LOC107888512 (Aspartate aminotransferase) in Gossypium hirsutum

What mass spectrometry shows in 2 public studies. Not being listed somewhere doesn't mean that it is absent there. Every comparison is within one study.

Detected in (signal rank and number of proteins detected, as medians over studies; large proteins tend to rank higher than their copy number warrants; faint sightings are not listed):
• mature pollen: no. 490 of 4400 (1 study)
• pollen, binucleate microspore stage: no. 650 of 4500 (1 study)
• anther: no. 560 of 3100 (1 study)
• pollen: no. 400 of 810 (1 study)
• pollen, tetrad stage: no. 930 of 4400 (1 study)
• pollen, uninucleate microspore stage: no. 1200 of 4400 (1 study)
• leaf: no. 2000 of 3000 (1 study)